## Homo sapiens Fructose-bisphosphate aldolase (A8K430)

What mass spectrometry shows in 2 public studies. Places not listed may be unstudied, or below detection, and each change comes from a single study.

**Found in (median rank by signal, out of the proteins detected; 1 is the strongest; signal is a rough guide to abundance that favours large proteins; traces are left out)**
- liver perfusate | rank 65 of 170 (1 study)
- kidney perfusate | rank 160 of 310 (1 study)
- breast | rank 2700 of 7300 (1 study)